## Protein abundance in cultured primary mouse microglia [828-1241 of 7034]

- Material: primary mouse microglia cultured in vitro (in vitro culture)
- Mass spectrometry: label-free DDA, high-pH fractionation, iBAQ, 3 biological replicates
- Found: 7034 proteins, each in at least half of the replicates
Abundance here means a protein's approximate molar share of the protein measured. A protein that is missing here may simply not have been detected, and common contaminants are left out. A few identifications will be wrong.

- Mpp1 55 kDa erythrocyte membrane protein [130 ppm]
- Glo1 Lactoylglutathione lyase [130 ppm]
- Snu13 NHP2-like protein 1 [130 ppm]
- Spr Sepiapterin reductase [130 ppm]
- Mtch2 Mitochondrial carrier homolog 2 [130 ppm]
- Man2b1 Lysosomal alpha-mannosidase [130 ppm]
- Otub1 Ubiquitin thioesterase OTUB1 [130 ppm]
- Hpgds Hematopoietic prostaglandin D synthase [130 ppm]
- Lamtor1 Ragulator complex protein LAMTOR1 [130 ppm]
- Rab21 Ras-related protein Rab-21 [130 ppm]
- Uggt1 UDP-glucose:glycoprotein glucosyltransferase 1 [130 ppm]
- Cmtm6 CKLF-like MARVEL transmembrane domain-containing protein 6 [130 ppm]
- Dpp3 Dipeptidyl peptidase 3 [130 ppm]
- U2af2 Splicing factor U2AF 65 kDa subunit [130 ppm]
- Snap23 Synaptosomal-associated protein 23 [130 ppm]
- Ppp2cb Serine/threonine-protein phosphatase 2A catalytic subunit beta isoform [130 ppm]
- Ube2d3 Ubiquitin-conjugating enzyme E2 D3 [130 ppm]
- Hk3 Hexokinase-3 [130 ppm]
- Dnpep Aspartyl aminopeptidase [130 ppm]
- Etf1 Eukaryotic peptide chain release factor subunit 1 [130 ppm]
- Fh Fumarate hydratase, mitochondrial [130 ppm]
- Idh3a Isocitrate dehydrogenase [NAD] subunit alpha, mitochondrial [120 ppm]
- Stt3a Dolichyl-diphosphooligosaccharide--protein glycosyltransferase subunit STT3A [120 ppm]
- Pafah1b2 Platelet-activating factor acetylhydrolase IB subunit alpha2 [120 ppm]
- Eif3h Eukaryotic translation initiation factor 3 subunit H [120 ppm]
- Ogdh 2-oxoglutarate dehydrogenase complex component E1 [120 ppm]
- Rab8b Ras-related protein Rab-8B [120 ppm]
- Nsf Vesicle-fusing ATPase [120 ppm]
- Pygb Glycogen phosphorylase, brain form [120 ppm]
- Btf3l4 Transcription factor BTF3 homolog 4 [120 ppm]
- Rps6ka1 Ribosomal protein S6 kinase alpha-1 [120 ppm]
- Ctsc Dipeptidyl peptidase 1 [120 ppm]
- Pcna Proliferating cell nuclear antigen [120 ppm]
- Rars1 Arginine--tRNA ligase, cytoplasmic [120 ppm]
- Myl12b Myosin regulatory light chain 12B [120 ppm]
- Eif3j1 Eukaryotic translation initiation factor 3 subunit J-A [120 ppm]
- Hnrnpr Heterogeneous nuclear ribonucleoprotein Q [120 ppm]
- Spcs1 Signal peptidase complex subunit 1 [120 ppm]
- Dync1li1 Cytoplasmic dynein 1 light intermediate chain 1 [120 ppm]
- Necap2 Adaptin ear-binding coat-associated protein 2 [120 ppm]
- Eif3d Eukaryotic translation initiation factor 3 subunit D [120 ppm]
- Sypl1 Synaptophysin-like protein 1 [120 ppm]
- Ptprc Receptor-type tyrosine-protein phosphatase C [120 ppm]
- Tubb6 Tubulin beta-6 chain [120 ppm]
- Cst3 Cystatin-C [120 ppm]
- Pdxk Pyridoxal kinase [120 ppm]
- Dync1i2 Cytoplasmic dynein 1 intermediate chain 2 [120 ppm]
- Gstm2 Glutathione S-transferase Mu 2 [120 ppm]
- Lsm6 U6 snRNA-associated Sm-like protein LSm6 [120 ppm]
- Psmd14 26S proteasome non-ATPase regulatory subunit 14 [120 ppm]
- Abi3 ABI gene family member 3 [120 ppm]
- Itgav Integrin alpha-V [120 ppm]
- Irgm1 Immunity-related GTPase family M protein 1 [120 ppm]
- Myo1e Unconventional myosin-Ie [120 ppm]
- Arl1 ADP-ribosylation factor-like protein 1 [120 ppm]
- Mgst1 Microsomal glutathione S-transferase 1 [120 ppm]
- Srsf4 Serine/arginine-rich splicing factor 4 [120 ppm]
- Stx12 Syntaxin-12 [120 ppm]
- Pygl Glycogen phosphorylase, liver form [120 ppm]
- Ppa1 Inorganic pyrophosphatase [120 ppm]
- Srsf5 Serine/arginine-rich splicing factor 5 [120 ppm]
- Oas1a 2'-5'-oligoadenylate synthase 1A [120 ppm]
- Rab31 Ras-related protein Rab-31 [120 ppm]
- Igf2 Insulin-like growth factor 2 [120 ppm]
- Usp14 Ubiquitin carboxyl-terminal hydrolase 14 [120 ppm]
- Snrpa1 U2 small nuclear ribonucleoprotein A' [120 ppm]
- Rraga/Rragb Ras-related GTP-binding protein A [120 ppm]
- Mesd LRP chaperone MESD [120 ppm]
- Snx18 Sorting nexin-18 [120 ppm]
- Psmd1 26S proteasome non-ATPase regulatory subunit 1 [120 ppm]
- Immt MICOS complex subunit Mic60 [120 ppm]
- Grn Progranulin [120 ppm]
- Cybb NADPH oxidase 2 [120 ppm]
- Stom Stomatin [110 ppm]
- Strap Serine-threonine kinase receptor-associated protein [110 ppm]
- Fkbp3 Peptidyl-prolyl cis-trans isomerase FKBP3 [110 ppm]
- Tmem43 Transmembrane protein 43 [110 ppm]
- Ap1m1 AP-1 complex subunit mu-1 [110 ppm]
- Prdx3 Thioredoxin-dependent peroxide reductase, mitochondrial [110 ppm]
- Cisd1 CDGSH iron-sulfur domain-containing protein 1 [110 ppm]
- Tor1aip1 Torsin-1A-interacting protein 1 [110 ppm]
- Fcer1g High affinity immunoglobulin epsilon receptor subunit gamma [110 ppm]
- Eci1 Enoyl-CoA delta isomerase 1, mitochondrial [110 ppm]
- Ap2a1 AP-2 complex subunit alpha-1 [110 ppm]
- Npepps Puromycin-sensitive aminopeptidase [110 ppm]
- Dhrs1 Dehydrogenase/reductase SDR family member 1 [110 ppm]
- P2rx4 P2X purinoceptor 4 [110 ppm]
- Farsb Phenylalanine--tRNA ligase beta subunit [110 ppm]
- Chchd3 MICOS complex subunit Mic19 [110 ppm]
- Pyhin1/Ifi214 Pyrin and HIN domain-containing protein 1 [110 ppm]
- Pcnp PEST proteolytic signal-containing nuclear protein [110 ppm]
- Hras GTPase HRas [110 ppm]
- Pcyox1 Prenylcysteine oxidase 1 [110 ppm]
- Gpx4 Phospholipid hydroperoxide glutathione peroxidase GPX4 [110 ppm]
- Camk2d Calcium/calmodulin-dependent protein kinase type II subunit delta [110 ppm]
- Sec31a Protein transport protein Sec31A [110 ppm]
- Txndc5 Thioredoxin domain-containing protein 5 [110 ppm]
- Fus RNA-binding protein FUS [110 ppm]
- F11r Junctional adhesion molecule A [110 ppm]
- Gatd3 Glutamine amidotransferase-like class 1 domain-containing protein 3, mitochondrial [110 ppm]
- Nucb2 Nucleobindin-2 [110 ppm]
- Lamtor3 Ragulator complex protein LAMTOR3 [110 ppm]
- Mtap S-methyl-5'-thioadenosine phosphorylase [110 ppm]
- Usp5 Ubiquitin carboxyl-terminal hydrolase 5 [110 ppm]
- Eif6 Eukaryotic translation initiation factor 6 [110 ppm]
- Ddx1 ATP-dependent RNA helicase DDX1 [110 ppm]
- Capns1 Calpain small subunit 1 [110 ppm]
- Gabarapl2 Gamma-aminobutyric acid receptor-associated protein-like 2 [110 ppm]
- Ap3b1 AP-3 complex subunit beta-1 [110 ppm]
- Lamtor4 Ragulator complex protein LAMTOR4 [110 ppm]
- Ist1 IST1 homolog [110 ppm]
- Tmed4 Transmembrane emp24 domain-containing protein 4 [110 ppm]
- Ube2k Ubiquitin-conjugating enzyme E2 K [110 ppm]
- Ly86 Lymphocyte antigen 86 [110 ppm]
- Amdhd2 N-acetylglucosamine-6-phosphate deacetylase [110 ppm]
- Abi1 Abl interactor 1 [110 ppm]
- Gna13 Guanine nucleotide-binding protein subunit alpha-13 [110 ppm]
- Uso1 General vesicular transport factor p115 [110 ppm]
- Mat2a S-adenosylmethionine synthase isoform type-2 [110 ppm]
- Ndufa4 Cytochrome c oxidase subunit NDUFA4 [110 ppm]
- Ptpa Serine/threonine-protein phosphatase 2A activator [110 ppm]
- Sord Sorbitol dehydrogenase [110 ppm]
- Fabp3 Fatty acid-binding protein, heart [100 ppm]
- Srp14 Signal recognition particle 14 kDa protein [100 ppm]
- Tomm34 Mitochondrial import receptor subunit TOM34 [100 ppm]
- Fmnl1 Formin-like protein 1 [100 ppm]
- Suclg1 Succinate--CoA ligase [ADP/GDP-forming] subunit alpha, mitochondrial [100 ppm]
- Ifit3 Interferon-induced protein with tetratricopeptide repeats 3 [100 ppm]
- Kars1 Lysine--tRNA ligase [100 ppm]
- Scp2 Sterol carrier protein 2 [100 ppm]
- Cyb5r1 NADH-cytochrome b5 reductase 1 [100 ppm]
- Dek Protein DEK [100 ppm]
- Syk Tyrosine-protein kinase SYK [100 ppm]
- Fkbp4 Peptidyl-prolyl cis-trans isomerase FKBP4 [100 ppm]
- Atp2b1 Plasma membrane calcium-transporting ATPase 1 [100 ppm]
- Sec13 Protein SEC13 homolog [100 ppm]
- G3bp1 Ras GTPase-activating protein-binding protein 1 [100 ppm]
- Eif3c Eukaryotic translation initiation factor 3 subunit C [100 ppm]
- Rbm8a RNA-binding protein 8A [100 ppm]
- Uqcr10 Cytochrome b-c1 complex subunit 9 [100 ppm]
- Ruvbl2 RuvB-like 2 [100 ppm]
- Mob1a MOB kinase activator 1A [100 ppm]
- Glrx3 Glutaredoxin-3 [100 ppm]
- Plcg2 1-phosphatidylinositol 4,5-bisphosphate phosphodiesterase gamma-2 [100 ppm]
- Ndufa13 NADH dehydrogenase [ubiquinone] 1 alpha subcomplex subunit 13 [100 ppm]
- Tlr2 Toll-like receptor 2 [100 ppm]
- Tmem109 Voltage-gated monoatomic cation channel TMEM109 [100 ppm]
- Cbr3 Carbonyl reductase [NADPH] 3 [100 ppm]
- Purb Transcriptional regulator protein Pur-beta [100 ppm]
- Arhgap1 Rho GTPase-activating protein 1 [100 ppm]
- Cntrl Centriolin [100 ppm]
- Scamp3 Secretory carrier-associated membrane protein 3 [100 ppm]
- Aldh3a2 Aldehyde dehydrogenase family 3 member A2 [100 ppm]
- Casp8 Caspase-8 [100 ppm]
- Comt Catechol O-methyltransferase [100 ppm]
- Mcts1 Malignant T-cell-amplified sequence 1 [100 ppm]
- Cpt1a Carnitine O-palmitoyltransferase 1, liver isoform [100 ppm]
- Tuba4a Tubulin alpha-4A chain [100 ppm]
- Copg1 Coatomer subunit gamma-1 [100 ppm]
- Pcmt1 Protein-L-isoaspartate(D-aspartate) O-methyltransferase [99 ppm]
- Pip4k2a Phosphatidylinositol 5-phosphate 4-kinase type-2 alpha [99 ppm]
- Prkacb cAMP-dependent protein kinase catalytic subunit beta [99 ppm]
- Arhgap45 Rho GTPase-activating protein 45 [99 ppm]
- Ppp1r7 Protein phosphatase 1 regulatory subunit 7 [99 ppm]
- Serpine1 Plasminogen activator inhibitor 1 [99 ppm]
- Idh3b Isocitrate dehydrogenase [99 ppm]
- Slc25a1 Tricarboxylate transport protein, mitochondrial [99 ppm]
- Pmm2 Phosphomannomutase 2 [98 ppm]
- Lrrfip1 Leucine-rich repeat flightless-interacting protein 1 [98 ppm]
- Aimp1 Aminoacyl tRNA synthase complex-interacting multifunctional protein 1 [98 ppm]
- Eif1 Eukaryotic translation initiation factor 1 [98 ppm]
- Acot13 Acyl-coenzyme A thioesterase 13 [98 ppm]
- Asph Aspartyl/asparaginyl beta-hydroxylase [98 ppm]
- Myo1c Unconventional myosin-Ic [98 ppm]
- Cd48 CD48 antigen [98 ppm]
- Slc37a2 Glucose-6-phosphate exchanger SLC37A2 [98 ppm]
- Csnk2a1 Casein kinase II subunit alpha [98 ppm]
- Crip1 Cysteine-rich protein 1 [97 ppm]
- Fdps Farnesyl pyrophosphate synthase [97 ppm]
- Ifi211 Interferon-activable protein 211 [97 ppm]
- Hnrnpul1 Heterogeneous nuclear ribonucleoprotein U-like protein 1 [97 ppm]
- Tmod3 Tropomodulin-3 [97 ppm]
- Grpel1 GrpE protein homolog 1, mitochondrial [97 ppm]
- Cab39 Calcium-binding protein 39 [96 ppm]
- Kpna4 Importin subunit alpha-3 [96 ppm]
- Serpinb2 Plasminogen activator inhibitor 2, macrophage [96 ppm]
- Yipf5 Protein YIPF5 [96 ppm]
- Eprs1 Bifunctional glutamate/proline--tRNA ligase [96 ppm]
- Gspt1 Eukaryotic peptide chain release factor GTP-binding subunit ERF3A [96 ppm]
- Tfg TFG protein [96 ppm]
- Hsd17b10 3-hydroxyacyl-CoA dehydrogenase type-2 [95 ppm]
- Ddi2 Protein DDI1 homolog 2 [95 ppm]
- Cand1 Cullin-associated NEDD8-dissociated protein 1 [95 ppm]
- Blmh Bleomycin hydrolase [95 ppm]
- Scpep1 Retinoid-inducible serine carboxypeptidase [95 ppm]
- Rbm14 RNA-binding protein 14 [95 ppm]
- Ola1 Obg-like ATPase 1 [95 ppm]
- Ap1g1 AP-1 complex subunit gamma-1 [95 ppm]
- Apbb1ip Amyloid beta A4 precursor protein-binding family B member 1-interacting protein [95 ppm]
- Ndufa6 NADH dehydrogenase [ubiquinone] 1 alpha subcomplex subunit 6 [95 ppm]
- Isoc1 Isochorismatase domain-containing protein 1 [94 ppm]
- Eif4g1 Eukaryotic translation initiation factor 4 gamma 1 [94 ppm]
- Arhgap25 Rho GTPase-activating protein 25 [94 ppm]
- Ociad1 OCIA domain-containing protein 1 [94 ppm]
- Kif5b Kinesin-1 heavy chain [94 ppm]
- Ruvbl1 RuvB-like 1 [93 ppm]
- Snrnp70 U1 small nuclear ribonucleoprotein 70 kDa [93 ppm]
- Hk1 Hexokinase-1 [93 ppm]
- Ppid Peptidyl-prolyl cis-trans isomerase D [93 ppm]
- Ak2 Adenylate kinase 2, mitochondrial [93 ppm]
- Rbbp7 Histone-binding protein RBBP7 [93 ppm]
- Gmpr2 GMP reductase 2 [93 ppm]
- Ilk Scaffold protein ILK [93 ppm]
- Nop56 Nucleolar protein 56 [92 ppm]
- Pdcd10 Programmed cell death protein 10 [92 ppm]
- Tmem256 Transmembrane protein 256 [92 ppm]
- Galk2 N-acetylgalactosamine kinase [92 ppm]
- Cnpy2 Protein canopy homolog 2 [91 ppm]
- Hacd2 Very-long-chain (3R)-3-hydroxyacyl-CoA dehydratase 2 [91 ppm]
- Vcl Vinculin [91 ppm]
- Chordc1 Cysteine and histidine-rich domain-containing protein 1 [91 ppm]
- Elob Elongin-B [91 ppm]
- Psmd8 26S proteasome non-ATPase regulatory subunit 8 [91 ppm]
- Gba1 Lysosomal acid glucosylceramidase [91 ppm]
- Pdha1 Pyruvate dehydrogenase E1 component subunit alpha, somatic form, mitochondrial [91 ppm]
- Gnaq Guanine nucleotide-binding protein G(q) subunit alpha [91 ppm]
- Rcc1 Regulator of chromosome condensation [91 ppm]
- Sbds Ribosome maturation protein SBDS [90 ppm]
- Bub3 Mitotic checkpoint protein BUB3 [90 ppm]
- Tmx3 Protein disulfide-isomerase TMX3 [90 ppm]
- Hars1 Histidine--tRNA ligase, cytoplasmic [90 ppm]
- Vti1b Vesicle transport through interaction with t-SNAREs homolog 1B [90 ppm]
- Ap3d1 AP-3 complex subunit delta-1 [90 ppm]
- Lsp1 Lymphocyte-specific protein 1 [90 ppm]
- Mapkapk2 MAP kinase-activated protein kinase 2 [89 ppm]
- Krt8 Keratin, type II cytoskeletal 8 [89 ppm]
- Vapb Vesicle-associated membrane protein-associated protein B [89 ppm]
- Dhx15 ATP-dependent RNA helicase DHX15 [89 ppm]
- Aars1 Alanine--tRNA ligase, cytoplasmic [89 ppm]
- Sf3b1 Splicing factor 3B subunit 1 [89 ppm]
- Hvcn1 Voltage-gated hydrogen channel 1 [89 ppm]
- Gdi1 Rab GDP dissociation inhibitor alpha [89 ppm]
- Sdhc Succinate dehydrogenase cytochrome b560 subunit, mitochondrial [88 ppm]
- Farsa Phenylalanine--tRNA ligase alpha subunit [88 ppm]
- Daglb Diacylglycerol lipase-beta [88 ppm]
- Scamp1 Secretory carrier-associated membrane protein 1 [88 ppm]
- Rab5a Ras-related protein Rab-5A [88 ppm]
- Rheb GTP-binding protein Rheb [88 ppm]
- Nek7 Serine/threonine-protein kinase Nek7 [88 ppm]
- Pdhb Pyruvate dehydrogenase E1 component subunit beta, mitochondrial [88 ppm]
- Cnn3 Calponin-3 [88 ppm]
- Ddx17 Probable ATP-dependent RNA helicase DDX17 [88 ppm]
- Rab3il1 Guanine nucleotide exchange factor for Rab-3A [88 ppm]
- Nudt21 Cleavage and polyadenylation specificity factor subunit 5 [87 ppm]
- Naa50 N-alpha-acetyltransferase 50 [87 ppm]
- Denr Density-regulated protein [87 ppm]
- Oat Ornithine aminotransferase, mitochondrial [87 ppm]
- Dcxr L-xylulose reductase [87 ppm]
- Gla Alpha-galactosidase A [87 ppm]
- Atp5f1d ATP synthase F(1) complex subunit delta, mitochondrial [87 ppm]
- Xpo1 Exportin-1 [86 ppm]
- Tpp2 Tripeptidyl-peptidase 2 [86 ppm]
- Eif3g Eukaryotic translation initiation factor 3 subunit G [86 ppm]
- Matr3 Matrin-3 [86 ppm]
- Pald1 Paladin [86 ppm]
- Csk Tyrosine-protein kinase CSK [86 ppm]
- Lxn Latexin [85 ppm]
- Atp6v0a1 V-type proton ATPase 116 kDa subunit a 1 [85 ppm]
- Sucla2 Succinate--CoA ligase [ADP-forming] subunit beta, mitochondrial [85 ppm]
- Ilf2 Interleukin enhancer-binding factor 2 [85 ppm]
- Mtarc2 Mitochondrial amidoxime reducing component 2 [85 ppm]
- Mpdu1 Mannose-P-dolichol utilization defect 1 protein [85 ppm]
- Arpp19 cAMP-regulated phosphoprotein 19 [85 ppm]
- Luc7l2 Putative RNA-binding protein Luc7-like 2 [85 ppm]
- Tnfaip8 Tumor necrosis factor alpha-induced protein 8 [85 ppm]
- Tra2b Transformer-2 protein homolog beta [84 ppm]
- Gnai3 Guanine nucleotide-binding protein G(i) subunit alpha-3 [84 ppm]
- Rab9a Ras-related protein Rab-9A [84 ppm]
- Sacm1l Phosphatidylinositol-3-phosphatase SAC1 [84 ppm]
- Tgfb1 Transforming growth factor beta-1 proprotein [84 ppm]
- Igfbp2 Insulin-like growth factor-binding protein 2 [84 ppm]
- Hadh Hydroxyacyl-coenzyme A dehydrogenase, mitochondrial [84 ppm]
- Mapk14 Mitogen-activated protein kinase 14 [84 ppm]
- Eif3m Eukaryotic translation initiation factor 3 subunit M [83 ppm]
- Lmnb2 Lamin-B2 [83 ppm]
- Eif4b Eukaryotic translation initiation factor 4B [83 ppm]
- Q91V76 Ester hydrolase C11orf54 homolog [83 ppm]
- Ube2m NEDD8-conjugating enzyme Ubc12 [83 ppm]
- Ppp6c Serine/threonine-protein phosphatase 6 catalytic subunit [83 ppm]
- Rbbp4 Histone-binding protein RBBP4 [83 ppm]
- Rab5b Ras-related protein Rab-5B [83 ppm]
- Mecp2 Methyl-CpG-binding protein 2 [83 ppm]
- Abce1 ATP-binding cassette sub-family E member 1 [82 ppm]
- Pfdn2 Prefoldin subunit 2 [82 ppm]
- Adprh ADP-ribosylhydrolase ARH1 [82 ppm]
- Snx6 Sorting nexin-6 [82 ppm]
- Septin8 Septin-8 [82 ppm]
- Lgmn Legumain [81 ppm]
- Prep Prolyl endopeptidase [81 ppm]
- C1qbp Complement component 1 Q subcomponent-binding protein, mitochondrial [81 ppm]
- Slc16a3 Monocarboxylate transporter 4 [81 ppm]
- Nedd8 Ubiquitin-like protein NEDD8 [81 ppm]
- Plpbp Pyridoxal phosphate homeostasis protein [81 ppm]
- Prkcd Protein kinase C delta type [81 ppm]
- Syap1 Synapse-associated protein 1 [80 ppm]
- Pgm2 Phosphopentomutase [80 ppm]
- Cops5 COP9 signalosome complex subunit 5 [80 ppm]
- Dnaja2 DnaJ homolog subfamily A member 2 [80 ppm]
- Rap2b Ras-related protein Rap-2b [80 ppm]
- Acat1 Acetyl-CoA acetyltransferase, mitochondrial [79 ppm]
- Hibadh 3-hydroxyisobutyrate dehydrogenase, mitochondrial [79 ppm]
- Dctn1 Dynactin subunit 1 [79 ppm]
- Sf3b3 Splicing factor 3B subunit 3 [79 ppm]
- Chmp3 Charged multivesicular body protein 3 [79 ppm]
- Edf1 Endothelial differentiation-related factor 1 [79 ppm]
- Ddx6 Probable ATP-dependent RNA helicase DDX6 [79 ppm]
- Stk24 Serine/threonine-protein kinase 24 [79 ppm]
- Acp1 Low molecular weight phosphotyrosine protein phosphatase [79 ppm]
- Rad23b UV excision repair protein RAD23 homolog B [79 ppm]
- Gnas Guanine nucleotide-binding protein G(s) subunit alpha isoforms XLas [79 ppm]
- Abr Active breakpoint cluster region-related protein [79 ppm]
- Akr7a2 Aflatoxin B1 aldehyde reductase member 2 [78 ppm]
- Naxe NAD(P)H-hydrate epimerase [78 ppm]
- Nucks1 Nuclear ubiquitous casein and cyclin-dependent kinase substrate 1 [78 ppm]
- Was Actin nucleation-promoting factor WAS [78 ppm]
- Zyx Zyxin [78 ppm]
- Nt5c 5'(3')-deoxyribonucleotidase, cytosolic type [78 ppm]
- Acp2 Lysosomal acid phosphatase [78 ppm]
- Pdcd5 Programmed cell death protein 5 [78 ppm]
- Anp32e Acidic leucine-rich nuclear phosphoprotein 32 family member E [77 ppm]
- Adsl Adenylosuccinate lyase [77 ppm]
- Galk1 Galactokinase [77 ppm]
- Itm2b Integral membrane protein 2B [77 ppm]
- Ahsa1 Activator of 90 kDa heat shock protein ATPase homolog 1 [77 ppm]
- Atp6ap1 V-type proton ATPase subunit S1 [77 ppm]
- Ergic1 Endoplasmic reticulum-Golgi intermediate compartment protein 1 [77 ppm]
- Rcc2 Protein RCC2 [77 ppm]
- Arf5 ADP-ribosylation factor 5 [77 ppm]
- Paics Bifunctional phosphoribosylaminoimidazole carboxylase/phosphoribosylaminoimidazole succinocarboxamide synthetase [77 ppm]
- Cops2 COP9 signalosome complex subunit 2 [76 ppm]
- Cisd2 CDGSH iron-sulfur domain-containing protein 2 [76 ppm]
- Atl3 Atlastin-3 [76 ppm]
- Srsf6 Serine/arginine-rich splicing factor 6 [76 ppm]
- Qars1 Glutamine--tRNA ligase [76 ppm]
- Ethe1 Persulfide dioxygenase ETHE1, mitochondrial [76 ppm]
- Tmco1 Calcium load-activated calcium channel [76 ppm]
- Api5 Apoptosis inhibitor 5 [76 ppm]
- Ipo5 Importin-5 [76 ppm]
- Ewsr1 RNA-binding protein EWS [76 ppm]
- Dad1 Dolichyl-diphosphooligosaccharide--protein glycosyltransferase subunit DAD1 [76 ppm]
- Caprin1 Caprin-1 [76 ppm]
- Ndufb10 NADH dehydrogenase [ubiquinone] 1 beta subcomplex subunit 10 [76 ppm]
- Plekho2 Pleckstrin homology domain-containing family O member 2 [76 ppm]
- Vars1 Valine--tRNA ligase [75 ppm]
- Acbd3 Golgi resident protein GCP60 [75 ppm]
- Dlat Dihydrolipoyllysine-residue acetyltransferase component of pyruvate dehydrogenase complex, mitochondrial [75 ppm]
- Ndufs5 NADH dehydrogenase [ubiquinone] iron-sulfur protein 5 [75 ppm]
- Sh3kbp1 SH3 domain-containing kinase-binding protein 1 [75 ppm]
- Ndufs1 NADH-ubiquinone oxidoreductase 75 kDa subunit, mitochondrial [75 ppm]
- Ptgr2 Prostaglandin reductase 2 [74 ppm]
- Ptp4a2 Protein tyrosine phosphatase type IVA 2 [74 ppm]
- Eif3f Eukaryotic translation initiation factor 3 subunit F [74 ppm]
- Gars1 Glycine--tRNA ligase [74 ppm]
- Cse1l Exportin-2 [74 ppm]
- Plxnb2 Plexin-B2 [74 ppm]
- Rras Ras-related protein R-Ras [74 ppm]
- Celf2 CUGBP Elav-like family member 2 [74 ppm]
- Wars1 Tryptophan--tRNA ligase, cytoplasmic [74 ppm]
- Tmem167a Protein kish-A [74 ppm]
- Ap3m1 AP-3 complex subunit mu-1 [74 ppm]
- Naxd ATP-dependent (S)-NAD(P)H-hydrate dehydratase [73 ppm]
- Bpnt1 3'(2'),5'-bisphosphate nucleotidase 1 [73 ppm]
- Git2 ARF GTPase-activating protein GIT2 [73 ppm]
- Gsdmd Gasdermin-D [73 ppm]
- Tomm20 Mitochondrial import receptor subunit TOM20 homolog [73 ppm]
- Psmd5 26S proteasome non-ATPase regulatory subunit 5 [73 ppm]
- Sugt1 Protein SGT1 homolog [73 ppm]
- Cops4 COP9 signalosome complex subunit 4 [72 ppm]
- Yars1 Tyrosine--tRNA ligase, cytoplasmic [72 ppm]
- Arrb2 Beta-arrestin-2 [72 ppm]
- Cd81 CD81 antigen [72 ppm]
- Ndufa12 NADH dehydrogenase [ubiquinone] 1 alpha subcomplex subunit 12 [72 ppm]
- Bzw1 eIF5-mimic protein 2 [72 ppm]
- Cdv3 Protein CDV3 [72 ppm]
- Gps1 COP9 signalosome complex subunit 1 [72 ppm]
- Magoh/Magohb Protein mago nashi homolog [72 ppm]
- Lbr Delta(14)-sterol reductase LBR [72 ppm]
- Uqcrfs1 Cytochrome b-c1 complex subunit Rieske, mitochondrial [72 ppm]
- Tmx1 Thioredoxin-related transmembrane protein 1 [72 ppm]
- Stk4 Serine/threonine-protein kinase 4 [72 ppm]
- Tm9sf2 Transmembrane 9 superfamily member 2 [71 ppm]
- Ifit1 Antiviral innate immune response effector IFIT1 [71 ppm]
- Ufd1 Ubiquitin recognition factor in ER-associated degradation protein 1 [71 ppm]
- Tomm40 Mitochondrial import receptor subunit TOM40 homolog [71 ppm]
- Arpc5l Actin-related protein 2/3 complex subunit 5-like protein [71 ppm]
- Cenpv Centromere protein V [71 ppm]
- Pycr2 Pyrroline-5-carboxylate reductase 2 [71 ppm]
- Gabarap Gamma-aminobutyric acid receptor-associated protein [71 ppm]
- Galns N-acetylgalactosamine-6-sulfatase [71 ppm]
- Ctbp1 C-terminal-binding protein 1 [71 ppm]
- Ubl5 Ubiquitin-like protein 5 [71 ppm]
- Tbc1d15 TBC1 domain family member 15 [70 ppm]
- Nagk N-acetyl-D-glucosamine kinase [70 ppm]
- Chmp2a Charged multivesicular body protein 2a [70 ppm]
- Marcksl1 MARCKS-related protein [70 ppm]
- Ilf3 Interleukin enhancer-binding factor 3 [70 ppm]
- Gfus GDP-L-fucose synthase [70 ppm]
- Gyg1 Glycogenin-1 [69 ppm]
- Dhrs7 Dehydrogenase/reductase SDR family member 7 [69 ppm]
- Plod3 Multifunctional procollagen lysine hydroxylase and glycosyltransferase LH3 [69 ppm]
- Hdac1 Histone deacetylase 1 [69 ppm]
- Sumo3 Small ubiquitin-related modifier 3 [69 ppm]
- Cmtm7 CKLF-like MARVEL transmembrane domain-containing protein 7 [69 ppm]
- Adss2 Adenylosuccinate synthetase isozyme 2 [69 ppm]